PS 34:2

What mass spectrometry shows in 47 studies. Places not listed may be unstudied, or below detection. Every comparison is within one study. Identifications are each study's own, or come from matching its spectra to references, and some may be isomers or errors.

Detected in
blood plasma (Homo sapiens) [3 studies]
kidney (Mus musculus) [3 studies]
liver (Mus musculus) [3 studies]
retina (Mus musculus) [3 studies]
sciatic nerve (Mus musculus) [3 studies]
cerebral cortex (Mus musculus) [3 studies]
head (Drosophila melanogaster) [2 studies]
Huh-7 Lok cells (Homo sapiens) [2 studies]
brain (Mus musculus) [2 studies]
basal ganglia (Mus musculus) [2 studies]
cerebellum (Mus musculus) [2 studies]
hippocampus (Mus musculus) [2 studies]
hypothalamus (Mus musculus) [2 studies]
medulla (Mus musculus) [2 studies]
midbrain (Mus musculus) [2 studies]
olfactory bulb (Mus musculus) [2 studies]
pons (Mus musculus) [2 studies]
thalamus (Mus musculus) [2 studies]
cultured cells (Trypanosoma brucei brucei) [2 studies]
eggs (Aedes albopictus) [1 study]
bulb (Allium sativum) [1 study]
leaf (Arabidopsis thaliana) [1 study]
root (Arabidopsis thaliana) [1 study]
cultured cells (Cryptococcus neoformans) [1 study]
larva (Danio rerio) [1 study]
fruit (Fragaria x ananassa) [1 study]
HEK293 cells (Homo sapiens) [1 study]
white adipose tissue (Homo sapiens) [1 study]
Huh7 cells (Homo sapiens) [1 study]
subcutaneous adipose tissue (Homo sapiens) [1 study]
GSC 8-11 cells (Homo sapiens) [1 study]
skeletal muscle (Homo sapiens) [1 study]
muscle (Homo sapiens) [1 study]
liver (Homo sapiens) [1 study]
BT-549 cells (Homo sapiens) [1 study]
hepatocytes (Homo sapiens) [1 study]
HCT116 cells (Homo sapiens) [1 study]
HOG cells (Homo sapiens) [1 study]
brain organoids (Homo sapiens) [1 study]
adipose stem cells (Homo sapiens) [1 study]
neutrophils (Homo sapiens) [1 study]
MIA PaCa-2 cells (Homo sapiens) [1 study]
PANC-1 cells (Homo sapiens) [1 study]
glioblastoma stem cells (Homo sapiens) [1 study]
fruit (Malus domestica) [1 study]
C2C12 cells (Mus musculus) [1 study]
adrenal gland (Mus musculus) [1 study]
brown adipose tissue (Mus musculus) [1 study]
ear skin (Mus musculus) [1 study]
eye (Mus musculus) [1 study]
small intestine (Mus musculus) [1 study]
white adipose tissue (Mus musculus) [1 study]
blood plasma (Mus musculus) [1 study]
dorsal root ganglion (Mus musculus) [1 study]
epididymal adipose tissue (Mus musculus) [1 study]
skeletal muscle (Mus musculus) [1 study]
RAW264.7 cells (Mus musculus) [1 study]
cortical neurons (Mus musculus) [1 study]
lung airways (Mus musculus) [1 study]
spinal cord (Mus musculus) [1 study]
adipose tissue (Mus musculus) [1 study]
lung (Mus musculus) [1 study]
leaf (Ocimum basilicum) [1 study]
blood plasma (Rattus norvegicus) [1 study]

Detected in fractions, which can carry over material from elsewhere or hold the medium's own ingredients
corpus luteum, lipid droplets (Bos taurus) [1 study]
RAW264.7 cells, dense microsomes (Mus musculus) [1 study]
RAW264.7 cells, mitochondria (Mus musculus) [1 study]
RAW264.7 cells, nucleus (Mus musculus) [1 study]
RAW264.7 cells, plasma membrane (Mus musculus) [1 study]

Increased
brain of Plp1-iCKO-Myrf mice; Cre-positive (Myrf loss) vs Cre-negative, 6 weeks after tamoxifen: 2.5-fold (n=3)
brown adipose tissue of 8-10 week old male C57BL/6J mice; Fads2 knockout vs wild type: 2.5-fold (n=3)
ear skin of 8-10 week old male C57BL/6J mice; Fads2 knockout vs wild type: 1.7-fold (n=3)
left ventricle heart tissue of mice; infarct region 3 h after ischemia/reperfusion vs sham control: 3.7-fold (n=6)
left ventricle heart tissue of mice; infarct region 24 h after ischemia/reperfusion vs sham control: 8.5-fold (n=6)
left ventricle heart tissue of mice; infarct region 3 days after ischemia/reperfusion vs sham control: 8.1-fold (n=6)
left ventricle heart tissue of mice; border region 3 h after ischemia/reperfusion vs sham control: 2.3-fold (n=6); this study has 2 more such comparisons
kidney of 8-10 week old male C57BL/6J mice; Fads2 knockout vs wild type: 3.2-fold (n=3)
liver of 8-10 week old male C57BL/6J mice; Fads2 knockout vs wild type: 2.9-fold (n=3)
microdissected lung airways of adult male BALB/c mice; house dust mite sensitization vs saline, filtered air: 2.4-fold (n=8)
spinal cord of Plp1-iCKO-Myrf mice; Cre-positive (Myrf loss) vs Cre-negative, 12 weeks after tamoxifen: 2.8-fold (n=5)
spinal cord of Plp1-iCKO-Myrf mice; Cre-positive (Myrf loss) vs Cre-negative, 18 weeks after tamoxifen: 1.7-fold (n=8)

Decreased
human iPSC-derived brain organoids; PTEN and TP53 knockout vs wild type, both 1 month old: 1.7-fold (n=5)
human RKI1 patient-derived glioblastoma stem cells; CMPD1 (25 µM, 14 days) persister cells vs untreated parent cells: 2.6-fold (n=3)
human HCT 116 colon carcinoma cells; outer layer of 3D spheroid vs 2D monolayer: 3.9-fold (n=4)

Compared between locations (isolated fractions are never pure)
left ventricle heart tissue of mice; infarct vs remote region 3 days after ischemia/reperfusion: 2.6-fold higher (n=6)